Title: TraB domain-containing protein (Trabd), Mus musculus [Q99JY4]

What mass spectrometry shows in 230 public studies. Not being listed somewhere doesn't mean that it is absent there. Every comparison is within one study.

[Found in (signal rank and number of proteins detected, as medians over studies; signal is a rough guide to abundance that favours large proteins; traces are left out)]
MIN6 cells — no. 620 of 8300 (1 study)
Paneth cells (Mus musculus with Salmonella enterica) — no. 1200 of 4600 (1 study)
Paneth cells — no. 1300 of 4600 (1 study)
pancreas — no. 1400 of 4800 (4 studies, 330 to 1700)
spinal cord macrophages — no. 2300 of 8400 (1 study)
intestinal epithelial cells — no. 2200 of 7300 (1 study)
hepatocytes — no. 1800 of 4900 (4 studies, 620 to 4000)
hepatoma cells — no. 2400 of 8600 (1 study)
pancreatic islets — no. 2200 of 7200 (4 studies, 2200 to 3400)
left atrium — no. 2000 of 5300 (2 studies, 1800 to 2200)
submandibular gland — no. 1800 of 3900 (1 study)
splenic red pulp macrophages — no. 2300 of 6400 (1 study)
bone marrow inflammatory monocytes — no. 2500 of 6700 (1 study)
Neuro-2a cells — no. 2600 of 7200 (2 studies, 2000 to 3200)
cardiomyocytes — no. 2400 of 5800 (2 studies, 1800 to 2900)
right atrium — no. 2300 of 5500 (2 studies, 2000 to 2700)
induced regulatory T cells — no. 1900 of 3800 (1 study)
quadriceps muscle — no. 2000 of 4000 (1 study)
γδT17 cells — no. 2500 of 6100 (1 study)
gastric epithelial cells — no. 2100 of 4400 (1 study)
ileum — no. 2600 of 6100 (1 study)
small intestine epithelium — no. 2200 of 4200 (2 studies, 1800 to 2500)
IMG microglial cells — no. 2900 of 7700 (2 studies, 2700 to 3100)
kidney tubules — no. 2600 of 6100 (2 studies, 2300 to 2900)
proximal colon — no. 2600 of 5900 (1 study)
sublingual gland — no. 2100 of 3900 (1 study)
stomach — no. 3000 of 7700 (3 studies, 2900 to 4400)
colon epithelial cells — no. 2300 of 4700 (3 studies, 1900 to 4400)
liver — no. 2500 of 5300 (56 studies, middle half 2000 to 3100)
intestine — no. 3100 of 8000 (1 study)
primary hepatocytes — no. 2400 of 4900 (2 studies, 2300 to 2500)
brown adipose tissue — no. 2500 of 5300 (5 studies, 2100 to 4900)
Th17 cells — no. 2700 of 6000 (1 study)
distal colon — no. 2700 of 6000 (1 study)
natural killer cells — no. 2400 of 4600 (1 study)
hematopoietic progenitor cells — no. 2900 of 6600 (1 study)
C2C12 cells — no. 3000 of 7200 (1 study)
heart — no. 2500 of 4900 (12 studies, middle half 2300 to 2800)
colon (Mus musculus with Citrobacter rodentium) — no. 2500 of 4700 (1 study)
bone marrow-derived dendritic cells — no. 2100 of 3200 (1 study)
lung neutrophils — no. 2400 of 4200 (1 study)
T-cell blasts — no. 2400 of 4100 (1 study)
cancer-associated fibroblasts — no. 2800 of 5500 (1 study)
liver-recruited macrophages — no. 2600 of 4600 (1 study)
MutuDC cells — no. 3000 of 6400 (1 study)
left ventricle — no. 2600 of 4900 (4 studies, 2100 to 3100)
right ventricle — no. 2700 of 4900 (3 studies, 2100 to 3000)
small intestine — no. 2900 of 6000 (2 studies, 2900 to 3000)
colon epithelium (Mus musculus with Citrobacter rodentium) — no. 3000 of 6300 (1 study)
sperm — no. 2700 of 4700 (2 studies, 2500 to 2900)
intestinal organoids — no. 2900 of 5300 (2 studies, 2600 to 3100)
adipose tissue — no. 3200 of 6500 (1 study)
bone marrow neutrophils — no. 2600 of 4100 (2 studies, 2400 to 2700)
large intestine — no. 3400 of 7300 (1 study)
kidney — no. 3300 of 6600 (12 studies, middle half 2800 to 3900)
naive CD4+ T cells — no. 2600 of 4200 (2 studies, 2500 to 2700)
J774A.1 cells — no. 3100 of 5900 (1 study)
heart left ventricle — no. 2900 of 5000 (3 studies, 2800 to 3500)
paw skin — no. 3400 of 6900 (2 studies, 3400 to 3500)
lung fibroblasts — no. 3500 of 7100 (1 study)
epididymal white adipose tissue — no. 2800 of 4400 (1 study)
colon — no. 3600 of 7500 (5 studies, 1400 to 4800)
glomerulus — no. 3300 of 6100 (3 studies, 2300 to 3600)
MEF cells — no. 3000 of 5100 (1 study)
spleen B cells — no. 3200 of 5900 (2 studies, 2900 to 3600)
mIMCD3 cells — no. 3100 of 5500 (1 study)
leukemia stem cells — no. 3300 of 6100 (2 studies, 2400 to 4200)
tenocytes — no. 3400 of 6200 (1 study)
activated B cells — no. 3800 of 7800 (2 studies, 3600 to 4000)
BV-2 cells — no. 3600 of 7100 (2 studies, 3600 to 3700)
diaphragm — no. 3400 of 6100 (1 study)
dorsal root ganglion — no. 4100 of 8800 (2 studies, 4000 to 4200)
embryo head — no. 3800 of 7400 (1 study)
peritoneal macrophages — no. 3600 of 6800 (1 study)
kidney glomerulus — no. 4200 of 8800 (1 study)
bone marrow-derived macrophages — no. 3500 of 6300 (5 studies, 2200 to 4100)
B cells — no. 3700 of 6800 (2 studies, 3000 to 4400)
thoracic aorta — no. 4000 of 7900 (1 study)
hypothalamus — no. 3500 of 6000 (1 study)
preosteoclasts — no. 3400 of 5600 (1 study)
cultured microglia — no. 3900 of 7000 (1 study)
AML cells — no. 3500 of 5600 (1 study)
pancreatic epithelial cells — no. 3500 of 5400 (1 study)
small cell lung cancer cells — no. 3600 of 5700 (1 study)
glomeruli — no. 4700 of 9700 (1 study)
RAW264.7 cells — no. 3600 of 5700 (2 studies, 3500 to 3700)
CD8+ T cells — no. 4000 of 6900 (5 studies, 2700 to 5000)
brain endothelial cells — no. 3900 of 6400 (2 studies, 3000 to 4700)
spleen — no. 4400 of 8200 (4 studies, 3600 to 5300)
blood myeloid cells — no. 3800 of 6000 (1 study)
CD4+ T cells — no. 4200 of 7400 (3 studies, 3600 to 5100)
microglia — no. 4600 of 8500 (2 studies, 2700 to 6400)
embryonic fibroblasts — no. 4100 of 6700 (11 studies, middle half 2900 to 4400)
retina — no. 4400 of 7700 (1 study)
cardiac outflow tract — no. 3900 of 6200 (1 study)
skeletal muscle — no. 4000 of 6600 (2 studies, 3200 to 4900)
lung — no. 4700 of 8200 (6 studies, 3600 to 5800)
spinal cord stem cell cultures — no. 4600 of 7700 (1 study)
NIH-3T3 cells — no. 4400 of 6800 (1 study)
mini-oocytes — no. 4200 of 6000 (1 study)
T cells — no. 4400 of 6800 (2 studies, 4000 to 4800)
cerebellum — no. 4200 of 6000 (3 studies, 3100 to 4800)
Th2 cells — no. 4600 of 7100 (1 study)
Hepa 1-6 cells — no. 4800 of 7800 (1 study)
sciatic nerve — no. 4600 of 7100 (2 studies, 4500 to 4700)
bone marrow — no. 4800 of 7600 (2 studies, 3900 to 5600)
gonadal white adipocytes — no. 4900 of 7600 (1 study)
hippocampus — no. 4600 of 6800 (1 study)
podocytes — no. 4900 of 7400 (1 study)
fibroblasts — no. 5000 of 7900 (1 study)
cortex — no. 4600 of 6700 (1 study)
thymus — no. 5200 of 7900 (2 studies)
brain — no. 5700 of 9100 (2 studies, 5600 to 5700)
blood progenitor cells — no. 5400 of 8300 (1 study)
hippocampal neurons — no. 5500 of 8000 (1 study)
striatum — no. 6000 of 8800 (1 study)
subcutaneous adipose tissue — no. 6000 of 8700 (1 study)

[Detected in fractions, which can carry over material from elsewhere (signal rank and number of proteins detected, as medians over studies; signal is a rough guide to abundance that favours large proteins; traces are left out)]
spleen, integral membranes — no. 610 of 2200 (1 study)
heart, mitochondria — no. 800 of 3000 (1 study)
bone marrow, membranes — no. 1500 of 8500 (1 study)

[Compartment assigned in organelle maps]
mitochondrion — liver

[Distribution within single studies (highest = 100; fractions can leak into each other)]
BV-2 cells 100, cultured microglia 64, microglia 24
liver 100, kidney 65, brain 27

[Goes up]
4 weeks vs 1 week of age — kidney of C57BL/6J mice — 1.8x (n=10)
4 weeks vs 1 week of age — liver of C57BL/6J mice — 1.7x (n=10)
p62 T352A knock-in vs p62 wild type, both with hepatocyte Atg7 knockout — cytoplasmic fraction of livers from 3-month-old C57BL/6 mice — 2.2x
IgE and IL-33 vs untreated — cultured primary mouse mast cells — 2.2x (n=4)
IL-4 and IL-33 vs untreated — cultured primary mouse mast cells — 2.2x (n=4)
IgE, IL-4 and IL-33 vs untreated — cultured primary mouse mast cells — 2.2x (n=4)
24 h 2D culture of primary hepatocytes vs whole liver — primary hepatocytes isolated from liver of adult male C57BL/6NTac mice and 2D-cultured vs liver of adult male C57BL/6NTac mice — quantified only in Cultured 24 h (n=8)
spared nerve injury vs sham surgery, 14 days after — sciatic nerve of 4-week-old male mice — 1.8x (n=6)
4 weeks vs 1 week of age — spleen of C57BL/6J mice — 1.7x (n=10)
cold (5 °C) vs thermoneutral (30 °C), 3 weeks — subcutaneous white adipose tissue of male C57BL/6J mice — 1.6x (n=5)

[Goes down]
activated vs naive — primary B cells from mouse lymph nodes — 4.2x (n=3)
anti-CD40 (40 h) vs naive — B cells purified from lymph nodes of adult C57BL/6 mice — 1.9x (n=3)
anti-CD40 + IL-4 (40 h) vs naive — B cells purified from lymph nodes of adult C57BL/6 mice — 2x (n=3)
anti-IgM (40 h) vs naive — B cells purified from lymph nodes of adult C57BL/6 mice — 2.2x (n=3)
anti-IgM + anti-CD40 (40 h) vs naive — B cells purified from lymph nodes of adult C57BL/6 mice — 2.9x (n=3); this study has 2 more such comparisons
6-AN/Cys@ZIF-8 (24 h) vs untreated — mouse Hepa1-6 hepatoma cells — 1.8x (n=4)
LPS (6 h) vs untreated — immortalized mouse macrophages (wild type) — 3.4x (n=3)
hepatocyte-specific Atg7 knockout vs control — cytoplasmic fraction of livers from 3-month-old C57BL/6 mice — 2.8x
hepatocyte Atg7 knockout with p62 S351A vs control — cytoplasmic fraction of livers from 3-month-old C57BL/6 mice — 2x
cerulein-induced acute pancreatitis vs sham — pancreas of mice — 1.6x (n=6)
Pkp2 conditional knockout vs control — right ventricle of mice — 1.3x (n=5)

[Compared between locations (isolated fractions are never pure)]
kidney vs brain — Mus musculus — 2.4x higher (n=2)
kidney vs liver, ZT7 — Mus musculus nuclear extract — 2.5x lower (n=3)
left atrium vs left ventricle — heart tissue of mice — 2.1x higher (n=3)
liver vs brain — Mus musculus — 3.6x higher (n=2)
pDC vs cDC1 — Mus musculus — 2x higher (n=4)
pDC vs cDC2 — Mus musculus — 1.7x higher (n=4)
CD8+ vs CD4+ T-cell blast lysate — Mus musculus T-cell blasts — quantified only in CD8 T cells (n=3)